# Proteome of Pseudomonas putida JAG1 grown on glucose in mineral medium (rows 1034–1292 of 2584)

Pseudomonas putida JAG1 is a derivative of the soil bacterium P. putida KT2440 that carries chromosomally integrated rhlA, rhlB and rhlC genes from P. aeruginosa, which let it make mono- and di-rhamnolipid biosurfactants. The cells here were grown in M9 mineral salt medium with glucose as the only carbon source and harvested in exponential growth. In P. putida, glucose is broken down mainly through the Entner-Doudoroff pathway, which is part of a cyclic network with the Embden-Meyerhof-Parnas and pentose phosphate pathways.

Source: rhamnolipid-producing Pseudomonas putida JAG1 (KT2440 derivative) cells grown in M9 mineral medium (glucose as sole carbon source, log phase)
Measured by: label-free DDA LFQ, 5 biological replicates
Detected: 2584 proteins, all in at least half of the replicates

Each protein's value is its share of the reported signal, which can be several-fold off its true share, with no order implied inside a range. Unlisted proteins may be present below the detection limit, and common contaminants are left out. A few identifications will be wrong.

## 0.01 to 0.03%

| Symbol | Protein name |
| --- | --- |
| acd | Short-chain acyl-CoA dehydrogenase |
| actP-I | Acetate permease |
| aguA | Agmatine deiminase |
| algB | Alginate biosynthesis transcriptional regulatory protein AlgB |
| amgK | N-acetylmuramate/N-acetylglucosamine kinase |
| ampC | Beta-lactamase |
| aotP | Arginine/ornithine transport ATP-binding protein AotP |
| apt | Adenine phosphoribosyltransferase |
| argE | Acetylornithine deacetylase |
| aroE | Shikimate dehydrogenase (NADP(+)) |
| aroH | Phospho-2-dehydro-3-deoxyheptonate aldolase |
| aruH | Aminotransferase |
| astA-I | Arginine N-succinyltransferase, subunit beta |
| astA-II | Arginine N-succinyltransferase, subunit alpha |
| astD | N-succinylglutamate 5-semialdehyde dehydrogenase |
| astE | Succinylglutamate desuccinylase |
| bfr-II | Bacterioferritin |
| bioA | Adenosylmethionine-8-amino-7-oxononanoate aminotransferase |
| bkdAA | 2-oxoisovalerate dehydrogenase subunit alpha |
| bolA | DNA-binding transcriptional dual regulator |
| ccoN-II | cytochrome-c oxidase |
| ccoO-I | Cytochrome c oxidase subunit, cbb3-type |
| cheB1 | Protein-glutamate methylesterase/protein-glutamine glutaminase of group 1 operon |
| cheR2 | Chemotaxis protein methyltransferase Cher2 |
| cioA | Ubiquinol oxidase subunit I, cyanide insensitive |
| clpV | Protein ClpV1 |
| cmoM | tRNA 5-carboxymethoxyuridine methyltransferase |
| cobJ | Precorrin-3B C17-methyltransferase |
| cobO | Corrinoid adenosyltransferase |
| cpsG | phosphomannomutase |
| cra | Catabolite repressor-activator, DNA-binding transcriptional dual regulator |
| csiR | DNA-binding transcriptional repressor |
| cysE | serine O-acetyltransferase |
| czcR-III | Response regulator |
| dapE | Succinyl-diaminopimelate desuccinylase |
| darP | Dual-action ribosomal maturation protein DarP |
| davA | 5-aminopentanamidase |
| dctA | C4-dicarboxylate transport protein |
| dctD-II | C4-dicarboxylate transport transcriptional regulatory protein |
| dedD | Cell division protein |
| dpkA | Delta 1-piperideine-2-carboxylate reductase |
| dppA-IV | Periplasmic dipeptide transport protein |
| dsbC | Thiol:disulfide interchange protein |
| dsbG | Thiol:disulfide interchange protein |
| emrA | Multidrug efflux transport system-membrane fusion protein |
| eutB | Ethanolamine ammonia-lyase large subunit |
| exbB | Biopolymer transport protein ExbB |
| fadE | Acyl-coenzyme A dehydrogenase |
| fkpB | Peptidyl-prolyl cis-trans isomerase |
| fliL | Flagellar protein FliL |
| folC | Dihydrofolate synthase/folylpolyglutamate synthase |
| fpr-II | Flavodoxin/ferredoxin--NADP reductase |
| ftsE | Cell division ATP-binding protein FtsE |
| ftsX | Cell division protein FtsX |
| ggt | Glutathione hydrolase proenzyme |
| glgP | Alpha-1,4 glucan phosphorylase |
| glmS | Glutamine--fructose-6-phosphate aminotransferase [isomerizing] |
| glnE | Bifunctional glutamine synthetase adenylyltransferase/adenylyl-removing enzyme |
| gmk | Guanylate kinase |
| gpx | Glutathione peroxidase |
| guaD | Guanine deaminase |
| hfq | RNA-binding protein Hfq |
| hisB | Imidazoleglycerol-phosphate dehydratase |
| hmgA | Homogentisate 1,2-dioxygenase |
| hrpA | ATP-dependent helicase HrpA |
| hutG | N-formylglutamate deformylase |
| hutH | Histidine ammonia-lyase |
| ilvA-II | L-threonine dehydratase |
| ispF | 2-C-methyl-D-erythritol 2,4-cyclodiphosphate synthase |
| lipB | Octanoyltransferase |
| lolE | Lipoprotein releasing system, permease protein |
| lon-I | Lon protease |
| malQ | 4-alpha-glucanotransferase |
| mcpA | Methyl-accepting chemotaxis protein McpA |
| metW | Methionine biosynthesis protein MetW |
| metXS | Homoserine O-succinyltransferase |
| miaA | tRNA dimethylallyltransferase |
| moeA | Molybdopterin molybdenumtransferase |
| mraY | Phospho-N-acetylmuramoyl-pentapeptide-transferase |
| mrcA | Penicillin-binding protein 1A |
| mucA | Sigma factor AlgU negative regulatory protein |
| mvaB | hydroxymethylglutaryl-CoA lyase |
| nadA | Quinolinate synthase |
| nadB | L-aspartate oxidase |
| nadK | NAD kinase |
| nfnB | 6,7-dihydropteridine reductase |
| nhaA2 | Na(+)/H(+) antiporter NhaA 2 |
| nuoK | NADH-quinone oxidoreductase subunit K |
| panE | 2-dehydropantoate 2-reductase |
| paxB | Toxin secretion ATP-binding protein |
| pcnB | Poly(A) polymerase I |
| pdxA | 4-hydroxythreonine-4-phosphate dehydrogenase |
| pdxB | Erythronate-4-phosphate dehydrogenase |
| pet | Aminopyrimidine aminohydrolase |
| pilH | Protein PilH |
| pilJ | Protein PilJ |
| PP_0139 | Lipoprotein |
| PP_0159 | CoA-transferase family III |
| PP_0166 | Membrane fusion protein (MFP) family protein |
| PP_0173 | Transcriptional factor-related protein |
| PP_0357 | Glycine cleavage system transcriptional repressor |
| PP_0396 | UPF0229 protein PP_0396 |
| PP_0412 | Polyamine ABC transporter, periplasmic polyamine-binding protein |
| PP_0574 | DNA-binding response regulator, LuxR family |
| PP_0581 | 3-oxoacyl-(Acyl-carrier-protein) reductase |
| PP_0587 | 3-phosphoglycerate kinase |
| PP_0591 | Adenine deaminase |
| PP_0694 | Chromosome partitioning protein |
| PP_0756 | Phospholipid/glycerol acyltransferase domain-containing protein |
| PP_0769 | Sensor histidine kinase |
| PP_0777 | Glutathione peroxidase |
| PP_0806 | Surface adhesion protein |
| PP_0859 | Ketoglutaramate omega-amidase |
| PP_0919 | ATPase |
| PP_0949 | Nucleotide-binding protein PP_0949 |
| PP_0983 | LPS export ABC transporter permease LptG |
| PP_1122 | OmpA family protein |
| PP_1128 | OmpA family protein |
| PP_1135 | Lipoprotein |
| PP_1143 | 3-hydroxyisobutyrate dehydrogenase family protein |
| PP_1209 | Cold-shock protein |
| PP_1214 | Probable transcriptional regulatory protein PP_1214 |
| PP_1232 | Putative beta-barrel assembly-enhancing protease |
| PP_1274 | Oxidoreductase, short-chain dehydrogenase/reductase family |
| PP_1289 | UPF0246 protein PP_1289 |
| PP_1353 | Small-conductance mechanosensitive channel |
| PP_1358 | Heme iron utilization protein |
| PP_1372 | AAA+ ATPase domain-containing protein |
| PP_1389 | Oxaloacetate decarboxylase |
| PP_1476 | YaeQ family protein |
| PP_1488 | Methyl-accepting chemotaxis transducer |
| PP_1519 | Lipoprotein |
| PP_1635 | DNA-binding response regulator |
| PP_1646 | Thioredoxin |
| PP_1648 | Uncharacterized protein |
| PP_1689 | Long-chain fatty acid transporter |
| PP_1762 | TenA family transcriptional regulator |
| PP_1822 | Glutaredoxin domain-containing protein |
| PP_1838 | Sulfatase N-terminal domain-containing protein |
| PP_1878 | Uncharacterized protein |
| PP_2007 | p-47-related protein |
| PP_2111 | Aerotaxis receptor |
| PP_2119 | ABC efflux transporter, permease/ATP-binding protein |
| PP_2129 | MOSC domain-containing protein |
| PP_2130 | Soluble lytic transglycosylase |
| PP_2144 | Transcriptional regulator, TetR family |
| PP_2165 | Response regulator |
| PP_2166 | Anti-anti-sigma factor |
| PP_2223 | Uncharacterized protein |
| PP_2238 | Metallopeptidase |
| PP_2307 | CHAD domain-containing protein |
| PP_2308 | Acyl-CoA thioesterase II |
| PP_2325 | 2-dehydropantoate 2-reductase |
| PP_2330 | ATP-grasp domain-containing protein |
| PP_2354 | histidine kinase |
| PP_2462 | Lipoprotein |
| PP_2668 | ABC efflux transporter, ATP-binding protein |
| PP_2932 | Amidase family protein |
| PP_3024 | ATP-binding protein |
| PP_3091 | ImcF-like family protein |
| PP_3092 | Type IV / VI secretion system DotU domain-containing protein |
| PP_3100 | Type VI secretion protein |
| PP_3126 | Polysaccharide exported protein |
| PP_3127 | Exopolysaccharide transport protein |
| PP_3134 | Transferase |
| PP_3406 | Acetyltransferase, GNAT family |
| PP_3547 | NAD(P)-binding oxidoreductase with NAD(P)-binding Rossmann-fold domain |
| PP_3558 | Amino acid transporter, periplasmic amino acid-binding protein |
| PP_3593 | Amino acid ABC transporter, periplasmic binding protein |
| PP_3603 | Transcriptional regulator, GntR family |
| PP_3629 | PhnB-like domain-containing protein |
| PP_3636 | Sulfonate ABC transporter, periplasmic sulfonate-binding protein |
| PP_3680 | OLD protein-like TOPRIM domain-containing protein |
| PP_3761 | histidine kinase |
| PP_3768 | Shikimate 5-dehydrogenase |
| PP_3779 | Transcriptional regulator, LysR family |
| PP_3904 | Transcriptional regulator |
| PP_3995 | Sulfurtransferase complex subunit TusB |
| PP_4054 | DUF2934 domain-containing protein |
| PP_4100 | Transcriptional regulator, Cro/CI family |
| PP_4200 | Solute-binding protein family 3/N-terminal domain-containing protein |
| PP_4295 | TetR family transcriptional regulator |
| PP_4342 | Flagellar synthesis regulator, putative ATPase |
| PP_4393 | Chemotaxis protein |
| PP_4521 | Aerotaxis receptor |
| PP_4562 | Uncharacterized protein |
| PP_4583 | Peptidase |
| PP_4776 | AsnC family transcriptional regulator |
| PP_4834 | SPFH domain/Band 7 family protein |
| PP_4871 | Cytokinin riboside 5-monophosphate phosphoribohydrolase |
| PP_4923 | Outer membrane efflux protein |
| PP_4933 | Metal ABC transporter ATPase |
| PP_4937 | Toluene tolerance protein |
| PP_4949 | Peptidase, TldD/PmbA family |
| PP_4950 | Metalloprotease TldD/E C-terminal domain-containing protein |
| PP_4959 | Diguanylate cyclase |
| PP_4983 | Tryptophan 2-monooxygenase |
| PP_5039 | DUF924 domain-containing protein |
| PP_5094 | Pyridoxal phosphate homeostasis protein |
| PP_5099 | DUF4426 domain-containing protein |
| PP_5100 | dITP/XTP pyrophosphatase |
| PP_5154 | Oxidoreductase, FAD-binding |
| PP_5267 | Cytochrome c5 |
| PP_5273 | Oxidoreductase |
| PP_5311 | Signal transduction protein |
| PP_5319 | Lipoprotein |
| PP_5495 | Uncharacterized protein |
| PP_5620 | MAE-28990/MAE-18760-like HEPN domain-containing protein |
| PP_5648 | Lipoprotein |
| PP_5651 | Uncharacterized protein |
| PP_5658 | Uncharacterized protein |
| PP_5724 | Gamma-glutamylcyclotransferase AIG2-like domain-containing protein |
| pth | Peptidyl-tRNA hydrolase |
| ptsN | Phosphotransferase system enzyme IIA, regulation of potassium transport |
| purN | Phosphoribosylglycinamide formyltransferase |
| queC | 7-cyano-7-deazaguanine synthase |
| queF | NADPH-dependent 7-cyano-7-deazaguanine reductase |
| quiA | Quinate dehydrogenase (Quinone) |
| quiP | Acyl-homoserine lactone acylase QuiP |
| recR | Recombination protein RecR |
| ribF | Riboflavin biosynthesis protein |
| rlmJ | Ribosomal RNA large subunit methyltransferase J |
| rlmN | Dual-specificity RNA methyltransferase RlmN |
| rnc | Ribonuclease 3 |
| rng | Endoribonuclease G (RNAse G) |
| rpe | Ribulose-phosphate 3-epimerase |
| rpoE | RNA polymerase sigma factor |
| rseP | Zinc metalloprotease |
| rsmI | Ribosomal RNA small subunit methyltransferase I |
| sad-I | NAD+-dependent succinate semialdehyde dehydrogenase |
| sbp-II | Sulfate ABC transporter |
| sdhC | Succinate dehydrogenase cytochrome b556 subunit |
| selA | L-seryl-tRNA(Sec) selenium transferase |
| sixA | Phosphohistidine phosphatase SixA |
| sodA | Superoxide dismutase |
| sspB | ClpXP protease specificity-enhancing factor |
| surE | 5'-nucleotidase SurE |
| tam | Trans-aconitate methyltransferase |
| tesB | Acyl-CoA thioesterase II |
| thiE | Thiamine-phosphate synthase |
| thiI | tRNA sulfurtransferase |
| thyA | Thymidylate synthase |
| tolR | Tol-Pal system protein TolR |
| trkA | Trk system potassium uptake protein TrkA |
| trmJ | tRNA (cytidine/uridine-2-O-)-methyltransferase TrmJ |
| truB | tRNA pseudouridine synthase B |
| trxC | Thioredoxin 2 |
| tsaE | tRNA threonylcarbamoyladenosine biosynthesis protein TsaE |
| ttcA | tRNA-cytidine(32) 2-sulfurtransferase |
| uvrY | Two-componenent system BarA/UvrY-regulatory subunit |
| yadG | ABC transporter-ATP binding subunit |
| yajD | Putative HNH nuclease YajD |
| ybaK | Cys-tRNA(Pro)/Cys-tRNA(Cys) deacylase |
| ycaO | Cofactor of beta-methylthiolation of ribosomal protein S12 |
| ycgB | Type IV piliation protein |
| yciO | Maturation enzyme |
| ygiF | Thiamine triphosphatase |
| yhiI | Translation-related protein |
| ypfJ | Zinc metalloprotease |